# Monocarboxylate transporter 1 (SLC16A1) in Bos taurus

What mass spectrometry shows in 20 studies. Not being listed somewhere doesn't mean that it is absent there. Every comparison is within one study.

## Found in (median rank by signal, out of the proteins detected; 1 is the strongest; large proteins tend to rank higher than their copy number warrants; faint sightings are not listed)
kidney — #470 of 5200 (1 study)
endometrial epithelial cells — #280 of 1700 (1 study)
myoblasts — #500 of 4800 (1 study)
blastocyst — #380 of 2200 (2 studies, 290 to 460)
granulosa cells — #700 of 4100 (1 study)
cumulus cells — #580 of 2100 (1 study)
sperm — #560 of 1700 (3 studies, 460 to 680)
rumen epithelium — #830 of 3000 (1 study)
4-6 cell embryo — #720 of 1600 (1 study)
8-12 cell embryo — #790 of 1600 (1 study)
MDBK cells (Bos taurus with Caprine alphaherpesvirus 1) — #1300 of 3100 (1 study)
MDBK cells — #1400 of 3100 (1 study)
testis — #1900 of 4400 (1 study)
embryo — #1200 of 1700 (1 study)
anterior pituitary — #2100 of 3800 (1 study)
arcuate nucleus — #2800 of 4300 (1 study)

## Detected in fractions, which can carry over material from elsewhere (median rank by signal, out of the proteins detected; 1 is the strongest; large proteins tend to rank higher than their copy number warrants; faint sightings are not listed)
rod outer segments, membranes — #47 of 2900 (1 study)
milk, extracellular vesicles — #63 of 500 (1 study)
seminal plasma, extracellular vesicles — #150 of 1800 (1 study)
heart, mitochondria — #390 of 3500 (1 study)
BL20 cells, extracellular vesicles (Bos taurus with Theileria annulata) — #220 of 810 (1 study)